# Cavia porcellus EMC1 (EMC1_C domain-containing protein)

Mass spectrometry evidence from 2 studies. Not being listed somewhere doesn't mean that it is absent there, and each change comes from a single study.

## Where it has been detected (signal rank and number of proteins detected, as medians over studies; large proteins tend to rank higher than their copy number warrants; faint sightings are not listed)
retina | rank 650 of 6600 (1 study)
choroid | rank 800 of 6700 (1 study)
sclera | rank 870 of 6100 (1 study)

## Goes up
aortic constriction plus isoproterenol heart failure vs sham control — left ventricle free wall of guinea pig hearts — 1.4× (n=4)